## Protein MCM10 homolog (MCM10) in Homo sapiens

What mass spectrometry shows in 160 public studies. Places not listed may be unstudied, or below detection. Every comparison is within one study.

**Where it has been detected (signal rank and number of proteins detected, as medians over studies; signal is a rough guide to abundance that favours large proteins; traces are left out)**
• melanoma cells	rank 1600 of 7400 (1 study)
• trophectoderm-like cells	rank 2500 of 8600 (1 study)
• NALM-6 cells	rank 2600 of 8100 (1 study)
• HaCaT cells (Homo sapiens with Human alphaherpesvirus 1)	rank 2200 of 5800 (1 study)
• colorectal tumor	rank 3200 of 10000 (1 study)
• Flp-In T-REx 293 cells	rank 2900 of 8300 (1 study)
• CD4+ CAR-T cells	rank 2500 of 5100 (1 study)
• SEM cells	rank 3200 of 8100 (1 study)
• 2-cell embryo	rank 2800 of 6100 (1 study)
• KBM-7 cells	rank 3200 of 7500 (1 study)
• SNU-C5 cells (Homo sapiens with Escherichia coli)	rank 3600 of 9100 (1 study)
• Huh7 cells (Homo sapiens with Severe acute respiratory syndrome coronavirus 2)	rank 3400 of 7600 (1 study)
• MAST109 cells	rank 3600 of 8700 (1 study)
• SNU-C5 cells	rank 3500 of 8000 (1 study)
• CD8+ CAR-T cells	rank 3200 of 6400 (1 study)
• germinal vesicle oocytes	rank 3100 of 6000 (1 study)
• blood neutrophils	rank 2900 of 5000 (1 study)
• HaCaT cells	rank 3500 of 7100 (2 studies, 2000 to 5000)
• KCNR cells	rank 3900 of 8700 (1 study)
• SW620 cells	rank 3400 of 6700 (2 studies, 3300 to 3600)
• 293T cells (Homo sapiens with Severe acute respiratory syndrome coronavirus 2)	rank 3700 of 7600 (1 study)
• CD4+ T cells	rank 3800 of 7700 (1 study)
• D283 Med cells	rank 4200 of 9600 (1 study)
• 293T cells	rank 3800 of 7600 (1 study)
• KM12C cells	rank 3600 of 6800 (1 study)
• SW480 cells	rank 3600 of 6900 (1 study)
• HT-29 cells	rank 3600 of 6800 (1 study)
• MCF7 cells	rank 3700 of 7200 (5 studies, 1200 to 4300)
• SK-N-BE(2) cells (Homo sapiens with Human alphaherpesvirus 3)	rank 3300 of 5600 (1 study)
• embryoid bodies	rank 4300 of 9500 (1 study)
• 1321N1 cells	rank 4700 of 11000 (1 study)
• MD55A3 cells	rank 4000 of 7700 (1 study)
• Huh7 cells	rank 4500 of 9800 (3 studies, 3400 to 5000)
• cultured cancer cells	rank 4200 of 8300 (1 study)
• NCI-H2030 cells	rank 4100 of 7900 (1 study)
• SK-N-BE(2) cells	rank 3400 of 5600 (1 study)
• cancer cell lines	rank 4000 of 7300 (1 study)
• Mast97 cells	rank 4400 of 8700 (1 study)
• HepG2 cells	rank 3800 of 6600 (2 studies, 2300 to 5400)
• T-ALL cells	rank 4100 of 7500 (1 study)
• Flp-In 293 cells	rank 4200 of 7700 (1 study)
• induced pluripotent stem cells	rank 4200 of 7600 (2 studies, 3400 to 4900)
• RKO cells	rank 4000 of 7000 (3 studies, 2800 to 4500)
• K562 cells	rank 4300 of 7700 (9 studies, middle half 4000 to 5100)
• HEK293T cells	rank 4300 of 7600 (9 studies, middle half 3900 to 4800)
• KM12SM cells	rank 4100 of 6700 (1 study)
• JJN-3 cells	rank 4700 of 8400 (1 study)
• THP-1 cells	rank 4300 of 7100 (1 study)
• NCI-H1568 cells	rank 4300 of 7200 (1 study)
• NCI-H929 cells	rank 4700 of 8500 (1 study)
• HCT116 cells	rank 4700 of 8500 (6 studies, 3700 to 5700)
• A549 cells (Homo sapiens with Influenza A virus)	rank 4700 of 8600 (1 study)
• MDA-MB-231 cells	rank 4300 of 6800 (2 studies)
• HEK293 cells	rank 4500 of 7200 (12 studies, middle half 4000 to 4900)
• OCI-Ly1 cells	rank 4700 of 7900 (1 study)
• SH-SY5Y cells	rank 5000 of 9000 (4 studies, 4600 to 5600)
• ovarian clear cell carcinoma cells	rank 4200 of 6100 (1 study)
• A375 cells	rank 5100 of 9000 (1 study)
• IMR-90 cells	rank 4900 of 8100 (1 study)
• giant cell tumor of bone cells	rank 4600 of 7000 (1 study)
• K029A cells	rank 4400 of 6300 (1 study)
• T-REx-293 cells	rank 5200 of 8900 (1 study)
• A549 cells	rank 4900 of 7700 (2 studies, 4700 to 5000)
• PANC-1 cells	rank 4900 of 7800 (1 study)
• HAP1 cells	rank 4800 of 7200 (7 studies, 3900 to 6600)
• HEK293 Flp-In cells	rank 5200 of 8400 (1 study)
• MIA PaCa-2 cells	rank 4700 of 7000 (1 study)
• MDA-MB-468 cells	rank 6000 of 11000 (1 study)
• BLM cells	rank 5200 of 7700 (1 study)
• LS180 cells	rank 6200 of 11000 (1 study)
• prostate cancer cells	rank 5900 of 9600 (1 study)
• SK-MEL-147 cells	rank 5400 of 8000 (1 study)
• HMy2.C1R cells	rank 5300 of 7700 (1 study)
• Jurkat cells	rank 5600 of 8400 (3 studies, 5300 to 5900)
• MEL202 R625G-DEG cells	rank 5400 of 7900 (1 study)
• SK-MEL-28 cells	rank 6400 of 11000 (1 study)
• lymphoma cell lines	rank 6200 of 9100 (1 study)
• NCI-H660 cells	rank 6600 of 9500 (1 study)

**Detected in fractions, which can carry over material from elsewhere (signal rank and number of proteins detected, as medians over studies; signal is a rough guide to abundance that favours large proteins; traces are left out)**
• HEK293 cells, chromatin	rank 1000 of 4500 (1 study)
• Huh7 cells, nucleus	rank 1000 of 4200 (1 study)

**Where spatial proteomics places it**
• nucleus	U2OS cells, NCI-H1975 cells, NCI-H2009 cells, NCI-H727 cells, Flp-In 293 cells, HEK293 cells

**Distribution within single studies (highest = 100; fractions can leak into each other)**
• HCC70 cells 100, HCC1187 cells 80, HCC1937 cells 77, BT-549 cells 69, down to SK-BR-3 cells 46
• HCC2157 cells 100, HCC1599 cells 82, BT-549 cells 74, MDA-MB-453 cells 69, down to SUM185PE cells 48
• HEK293T cells 100, HCT116 cells 72, U2OS cells 61, RPE1 cells 36
• NCI-H2030 cells 100, BLM cells 48, K562 cells 43, SK-MEL-147 cells 42, down to MCF7 cells 14
• K562 cells 100, MOLM-16 cells 54, NOMO-1 cells 49

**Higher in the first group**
• 22Rv1 prostate cancer cells vs benign RWPE-1 cells, both in MEM [human 22Rv1 prostate cancer cells vs human RWPE-1 benign prostate epithelial cells]: 1.8-fold (n=3)
• EBV infection (2 days) vs uninfected [primary B cells isolated from human peripheral blood and cultured]: 1.7-fold (n=3)
• EBV infection (4 days) vs uninfected [primary B cells isolated from human peripheral blood and cultured]: 4.7-fold (n=3)
• EBV infection (7 days) vs uninfected [primary B cells isolated from human peripheral blood and cultured]: 3.6-fold (n=3)
• EBV infection (14 days) vs uninfected [primary B cells isolated from human peripheral blood and cultured]: 3.1-fold (n=3)
• EBV infection (28 days) vs uninfected [primary B cells isolated from human peripheral blood and cultured]: 2.9-fold (n=3)
• heat shock vs control [crude chromatin fraction of human HEK293 cells]: 2.9-fold (n=3)
• heat shock followed by recovery vs control [crude chromatin fraction of human HEK293 cells]: 2.9-fold (n=3)
• MG132 vs untreated, in Tim8b knockout [human HEK293 cells]: 2.1-fold (n=3)
• MLN4924 (2 µM, 24 h) vs DMSO [human HEK293T cells]: 2-fold (n=3)
• MG132 vs DMSO in complete medium [human HEK293T cells]: 3.1-fold (n=4)
• MLN4924 vs DMSO in complete medium [human HEK293T cells]: 1.8-fold (n=4)
• MG132 vs DMSO in cysteine-free medium [human HEK293T cells]: 1.8-fold (n=4)
• narciclasine (24 h) vs DMSO [human HMC3 microglial cells]: 2.3-fold (n=3)
• 8 uM Bortezomib (4 h) vs untreated, proliferative cells [human IMR90 lung fibroblasts]: 1.9-fold (n=4)
• 3 nM carfilzomib (16 h) vs DMSO [human OPM2 multiple myeloma cells]: 1.7-fold (n=3)
• VZV infection (22 h) vs uninfected [human SK-N-BE2 neuroblastoma cells]: 1.5-fold (n=4)
• VZV infection (30 h) vs uninfected [human SK-N-BE2 neuroblastoma cells]: 1.8-fold (n=4)
• tRNALeu(TAA) transfection vs no tRNA, both with 100 nM camptothecin [human TOV-112D ovarian cancer cells treated with transfection reagent]: 1.6-fold (n=3)
• DON plus prostratin vs untreated [human U1 promonocytic cells latently infected with HIV-1]: 1.4-fold (n=3)
• temozolomide for 6 days vs untreated [human U251 glioblastoma cells under continuous temozolomide treatment]: 1.7-fold (n=5)

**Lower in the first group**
• PeS-9 (4 µM, 48 h) vs DMSO vehicle [human 22Rv1 prostate cancer cells]: quantified only in DMSO 48 h (n=3)
• vemurafenib (24 h) vs untreated [human A375 melanoma cells]: quantified only in untreated (n=3)
• gefitinib (24 h) vs untreated, both with control siRNA [human A431 epidermoid carcinoma cells]: 1.6-fold (n=3)
• gefitinib (48 h) vs untreated, both with control siRNA [human A431 epidermoid carcinoma cells]: 2-fold (n=3)
• 100 U interferon-beta vs vehicle at time point 7 [primary human CD4 T cells]: 2.1-fold (n=4)
• Torin plus ATR inhibitor vs Torin alone [cultured human cells (FamB set)]: 1.7-fold (n=4)
• menadione vs untreated [human DU145 prostate cancer cells]: 2.4-fold (n=4)
• GC7 vs untreated [human DU145 prostate cancer cells]: 2.5-fold (n=3)
• 5 µM FRB44 vs untreated [patient-derived GNS166 glioma stem cells cultured as adherent neural stem cell cultures]: quantified only in Control (n=4)
• 5 µM FRB56 vs untreated [patient-derived GNS166 glioma stem cells cultured as adherent neural stem cell cultures]: quantified only in Control (n=4)
• auxin-induced UPF1 depletion (15 h) vs DMSO [human HCT116 cells with auxin-inducible degron-tagged UPF1]: 1.7-fold (n=5)
• auxin-induced UPF1 depletion (18 h) vs DMSO [human HCT116 cells with auxin-inducible degron-tagged UPF1]: 2-fold (n=5)
• auxin-induced UPF1 depletion (24 h) vs DMSO [human HCT116 cells with auxin-inducible degron-tagged UPF1]: 3.4-fold (n=4)
• BI03058451 (1 µM, 24 h) vs DMSO [human HEK293 cells]: 1.9-fold (n=3)
• cycloheximide (100 µg/ml, 24 h) vs DMSO [human HEK293 cells]: 2-fold (n=3)
• CC-885 (1 µM, 24 h) vs DMSO [human HEK293 cells]: 1.8-fold (n=3)
• cysteine-free medium vs complete medium (24 h) [human HEK293T cells]: 2.1-fold (n=4)
• RSL3 vs vehicle (DMSO) [human HT-1080 fibrosarcoma cells]: 1.5-fold (n=3)
• PHD2 and GSTP1 double knockout vs control [human HT29 colorectal cancer cells]: 2.8-fold (n=3)
• replicative senescent vs proliferative, both ATP-supplemented [NP-40-insoluble fraction of human IMR90 lung fibroblasts]: 2.4-fold (n=4)
• replicative senescent vs proliferative [total lysate of human IMR90 lung fibroblasts]: quantified only in Proliferative (n=4)
• Inflachromene (5 days) vs untreated [proliferative early-passage human IMR90 lung fibroblasts]: quantified only in untreated (n=3)
• DMAG-17 (3 days) vs untreated [proliferative early-passage human IMR90 lung fibroblasts]: quantified only in untreated (n=3)
• hydrogen peroxide (2 h, lysed 24 h later) vs untreated [proliferative early-passage human IMR90 lung fibroblasts]: quantified only in untreated (n=3)
• replicative senescent vs proliferative cells [human IMR90 lung fibroblasts]: 1.5-fold (n=4)
• replicative senescence vs proliferative, both treated with 8 uM Bortezomib for 4 h [human IMR90 lung fibroblasts]: 1.8-fold (n=4)
• induced hepatocytes vs iPSCs, both control [induced hepatocytes differentiated from human iPSCs in culture vs human induced pluripotent stem cells]: quantified only in iPSC control (n=5)
• day 7 of neuronal induction vs undifferentiated iPSCs [human iPSC-derived cells carrying doxycycline-inducible NGN2, cultured feeder-free]: quantified only in iPSC (n=3)
• day 14 of neuronal induction vs undifferentiated iPSCs [human iPSC-derived cells carrying doxycycline-inducible NGN2, cultured feeder-free]: quantified only in iPSC (n=3)
• day 17 of differentiation vs day 0 [human induced pluripotent stem cells differentiated into keratinocytes in culture]: 14-fold (n=5)
• day 10 of neuronal differentiation vs undifferentiated iPSCs [human KOLF2.1J iPSCs differentiated into neurons in culture]: quantified only in day 0 (n=5)
• day 14 of neuronal differentiation vs undifferentiated iPSCs [human KOLF2.1J iPSCs differentiated into neurons in culture]: quantified only in day 0 (n=5)
• day 21 of neuronal differentiation vs undifferentiated iPSCs [human KOLF2.1J iPSCs differentiated into neurons in culture]: 8.7-fold (n=5)
• day 28 of neuronal differentiation vs undifferentiated iPSCs [human KOLF2.1J iPSCs differentiated into neurons in culture]: quantified only in day 0 (n=5)
• pitavastatin (24 h) vs DMSO, in LacZ-expressing cells [chronically BRAF-inhibitor adapted human K029A melanoma cells]: 1.9-fold (n=3)
• CDS2 knockout vs control sgRNA [human K562 leukemia cells]: 1.9-fold (n=4)
• triciribine (24 h) vs DMSO (24 h) [human KASUMI-10 acute lymphoblastic leukemia cells]: 1.3-fold (n=4)
• long-term estrogen-deprived (LTED) cells in their own estrogen-free medium vs parental cells in normal medium [human MCF7 breast cancer cells]: 1.7-fold (n=3)
• long-term estrogen deprivation vs parental regular medium [human MCF7 breast cancer cells]: 1.8-fold (n=3)
• ALKAL2 with lorlatinib vs ALKAL2 alone, 24 h [human NB1 neuroblastoma cells]: 1.9-fold (n=2)
• IFN-γ (48 h) vs no IFN-γ, both with negative control siRNA [human NCI-H1944 lung adenocarcinoma cells]: 1.5-fold (n=3)
• IFN-γ (48 h) vs no IFN-γ, both with PTP4A1 siRNA [human NCI-H1944 lung adenocarcinoma cells]: 2.6-fold (n=3)
• DOT1L inhibitor plus EZH2 inhibitor vs DMSO [human OCI-Ly18 diffuse large B cell lymphoma cells]: 1.5-fold (n=4)
• doxycycline-induced CDS2 knockout vs DMSO vehicle [human OMM2.5 uveal melanoma cells expressing Cas9 with a doxycycline-inducible CDS2 sgRNA]: 3.6-fold (n=3)
• RMC-7977 (24 h) vs DMSO [human PANC-1 pancreatic cancer cells]: 3.7-fold (n=3)
• RMC-7977 (168 h) vs DMSO [human PANC-1 pancreatic cancer cells]: 3.7-fold (n=3)
• doxycycline-induced EWSR1-FLI1 knockdown vs untreated [human RD-ES Ewing sarcoma cells with doxycycline-inducible EWSR1-FLI1 shRNA]: 3.7-fold (n=3)
• differentiated vs undifferentiated, wild type [human SH-SY5Y neuroblastoma cells]: 18-fold (n=3)
• differentiation for 10 days vs undifferentiated, wild type [human SH-SY5Y neuroblastoma cells]: quantified only in WT undifferentiated (n=3)
• hypoxia vs normoxia, both at pH 6.4 [human SW1222 colorectal cancer cells]: 3.9-fold (n=3)
• acidic pH 6.4 vs pH 7.4, both in hypoxia [human SW1222 colorectal cancer cells]: 2.6-fold (n=3)
• 2% DMSO vs N2B27 medium without DMSO [human naive pluripotent stem cells differentiated in 2D culture toward trophectoderm]: 2.1-fold
• 100 mM ethanol for 48 h vs untreated [human VL-17A cells (HepG2 derivative overexpressing alcohol dehydrogenase and CYP2E1)]: 4.3-fold (n=5)

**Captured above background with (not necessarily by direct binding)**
• BRD9-TurboID vs mCherry-TurboID control [streptavidin pull-downs of biotinylated proteins from human A549 cells expressing BRD9-TurboID vs streptavidin pull-downs of biotinylated proteins from human A549 cells expressing mCherry-TurboID]: 7.7-fold (n=3)
• anti-IGF2BP3 pull-down vs control IgG, tunicamycin [anti-IGF2BP3 or control IgG immunoprecipitates from human HCT116 cells]: quantified only in IGF2BP3 tunicamycin (n=3)
• full-length RNPS1-UltraID vs NLS-UltraID control [streptavidin pull-downs of biotinylated proteins from human HEK293 Flp-In T-REx cells expressing Myc-UltraID constructs]: quantified only in RNPS1 full-length (n=4)
• EHMT2-BirA*Flag pull-down vs BirA*Flag alone [streptavidin pull-downs from human HEK293 cells]: quantified only in EHMT2 BioID (n=3)
• EGFP-MAST1 truncation mast116 pull-down vs EGFP alone [GFP-Trap pull-downs from human HEK293 cells overexpressing EGFP-tagged constructs]: 12-fold (n=3)
• N-terminal BirA-PAX3-FOXO1 proximity labelling vs BirA alone [streptavidin pull-downs of biotinylated proteins from human HEK293T cells]: 7.1-fold (n=4)
• C-terminal BirA-PAX3-FOXO1 proximity labelling vs BirA alone [streptavidin pull-downs of biotinylated proteins from human HEK293T cells]: 4.6-fold (n=4)
• organic solvent extraction of cross-linked nucleic acid-protein complexes vs total cell lysate [human 293T cells]: 5.4-fold (n=3)
• miniTurbo-CSNK1G1 (30 min biotin) vs miniTurbo-V5 alone (60 min biotin) [streptavidin pull-downs from human HEK293T cells]: quantified only in CK1γ1 bait (n=3)
• BioID-Myc-EYA4 pull-down vs BioID-Myc alone [streptavidin pull-downs of biotinylated proteins from human HEK293T cells expressing BioID-Myc constructs]: 5.7-fold (n=4)
• nucleosome pull-down vs empty beads [streptavidin-bead pull-downs from human HEK293T cell lysate]: 18-fold (n=3)
• chromatosome (unmodified H1.2) pull-down vs empty beads [streptavidin-bead pull-downs from human HEK293T cell lysate]: 16-fold (n=3)
• VPS72 antibody IP vs GFP antibody IP [native mononucleosome chromatin immunoprecipitates from human HEK293T cells]: 19-fold (n=2)
• EV RNA-tagged pull-down vs control, 3 h co-incubation [RNA-binding protein pull-downs from human Jurkat T cells co-incubated with EVs from RBE cells]: quantified only in EV RNA 3 h (n=3)
• MYB ChIP vs IgG ChIP, both dTAG-treated [ChIP pull-downs of crosslinked chromatin from human Jurkat cells]: quantified only in dTAG MYB (n=4)
• TurboID-TRIM52 pull-down vs TurboID-EGFP pull-down, both untreated [streptavidin pull-downs of biotinylated proteins from human RKO cells expressing TurboID-TRIM52 vs streptavidin pull-downs of biotinylated proteins from human RKO cells expressing TurboID-EGFP]: 34-fold (n=3)
• TurboID-TRIM52 pull-down vs TurboID-EGFP pull-down, both with epoxomicin [streptavidin pull-downs of biotinylated proteins from human RKO cells expressing TurboID-TRIM52 vs streptavidin pull-downs of biotinylated proteins from human RKO cells expressing TurboID-EGFP]: 5.4-fold (n=3)
• TurboID-PML wild type vs TurboID alone [streptavidin pull-downs from human U2OS cell lines stably expressing TurboID constructs]: 10-fold (n=3)
• TurboID-PML 3MAS mutant vs TurboID alone [streptavidin pull-downs from human U2OS cell lines stably expressing TurboID constructs]: 11-fold (n=3)
• TurboID-PML wild type vs TurboID alone, both with arsenic trioxide [streptavidin pull-downs from human U2OS cell lines stably expressing TurboID constructs]: 13-fold (n=3)

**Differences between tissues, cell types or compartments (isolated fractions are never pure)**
• RKO cells vs iPSCs [Homo sapiens]: 1.4-fold lower (n=3)

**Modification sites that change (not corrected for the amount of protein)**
• S143 phosphorylation (Q7L590): 4 days vs 0 min of differentiation [human pluripotent stem cells differentiating into cerebral organoids]: 1.3-fold lower (n=4)
• S143 phosphorylation (Q7L590): 8 days vs 0 min of differentiation [human pluripotent stem cells differentiating into cerebral organoids]: 1.3-fold lower (n=4)
• S150 phosphorylation (Q7L590): 30 min anti-IgM stimulation vs unstimulated, both with DMSO solvent [human BL-2 Burkitt lymphoma cells]: 1.7-fold higher (n=2)
• S262 phosphorylation (Q7L590): 30 min anti-IgM stimulation vs unstimulated, both with DMSO solvent [human BL-2 Burkitt lymphoma cells]: 1.6-fold higher (n=2)
• S488 phosphorylation (Q7L590): 30 min anti-IgM stimulation vs unstimulated, both with DMSO solvent [human BL-2 Burkitt lymphoma cells]: 2.1-fold higher (n=2)
• S548 phosphorylation (Q7L590): 30 min anti-IgM stimulation vs unstimulated, both with DMSO solvent [human BL-2 Burkitt lymphoma cells]: 2.6-fold lower (n=2)
• S548 phosphorylation (Q7L590): vvDD-IL2 vaccinia virus infection vs mock [human PANC-1 pancreatic carcinoma cells]: 1.8-fold lower (n=4)
• S548 phosphorylation (Q7L590): 4 days vs 0 min of differentiation [human pluripotent stem cells differentiating into cerebral organoids]: 1.6-fold lower (n=4)
• S548 phosphorylation (Q7L590): 8 days vs 0 min of differentiation [human pluripotent stem cells differentiating into cerebral organoids]: 1.6-fold lower (n=4)
• S577 phosphorylation (Q7L590): brigatinib (2.5 µM, 24 h) vs untreated [human OVCAR-8 ovarian cancer cells]: 1.8-fold lower (n=3)
• S593 phosphorylation (Q7L590): 10% serum (10 min) vs untreated [human MIA PaCa-2 cells]: 5.1-fold lower (n=4)
• T85 phosphorylation (Q7L590): MRTX1257 (24 h) vs DMSO [human NCI-H358 lung cancer cells]: 1.3-fold lower (n=4)
• T85 phosphorylation (Q7L590): okadaic acid vs untreated [human retinal pigment epithelial cells]: 1.5-fold lower (n=3)